# PLPP6 Phospholipid phosphatase 6 in Sus scrofa

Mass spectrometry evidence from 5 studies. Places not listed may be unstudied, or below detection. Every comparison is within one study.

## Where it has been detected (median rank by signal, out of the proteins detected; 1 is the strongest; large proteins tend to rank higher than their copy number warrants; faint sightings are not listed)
- pancreas	no. 2700 of 6900 (1 study)
- jejunum	no. 2000 of 3500 (1 study)
- duodenum	no. 2300 of 3500 (1 study)
- pancreatic ductal organoids	no. 3900 of 8300 (1 study)
- liver	no. 3800 of 5600 (1 study)
- lung	no. 4100 of 6100 (1 study)